Title: Small ribosomal subunit protein uS19c (rps19) in Phaeodactylum tricornutum

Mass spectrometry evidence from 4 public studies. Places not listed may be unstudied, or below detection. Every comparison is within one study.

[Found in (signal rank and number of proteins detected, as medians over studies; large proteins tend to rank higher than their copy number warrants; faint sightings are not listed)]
- cultured cells  rank 690 of 3100 (4 studies, 290 to 1400)
- cultured cells (Phaeodactylum tricornutum with Rhodophyticola sp.)  rank 1300 of 4600 (1 study)
- cultured cells (Phaeodactylum tricornutum with Marinobacter sp.)  rank 1500 of 4300 (1 study)